**Trypanosoma cruzi Tc00.1047053511911.110 ATP-dependent RNA helicase**

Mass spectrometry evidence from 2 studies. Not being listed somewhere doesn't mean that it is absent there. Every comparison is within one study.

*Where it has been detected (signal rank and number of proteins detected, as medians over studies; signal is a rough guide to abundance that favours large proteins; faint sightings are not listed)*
  cultured cells — #420 of 3200 (1 study)
  cultured cells (Trypanosoma cruzi with Rattus norvegicus) — #1500 of 3100 (1 study)
  epimastigotes — #2400 of 7500 (1 study)
  amastigotes — #2000 of 4700 (1 study)

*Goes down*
  metacyclic trypomastigotes vs epimastigotes [Trypanosoma cruzi Sylvio X10 metacyclic trypomastigotes purified from culture vs Trypanosoma cruzi Sylvio X10 epimastigotes from axenic culture]: 4.1-fold (n=4)
  amastigotes vs epimastigotes [Trypanosoma cruzi Sylvio X10 amastigotes purified from infected H9-C2 cardiomyocyte cultures vs Trypanosoma cruzi Sylvio X10 epimastigotes from axenic culture]: 4-fold (n=4)
  cell-derived trypomastigotes vs epimastigotes [Trypanosoma cruzi Sylvio X10 cell culture-derived trypomastigotes from infected H9-C2 cardiomyocyte cultures vs Trypanosoma cruzi Sylvio X10 epimastigotes from axenic culture]: 2-fold (n=4)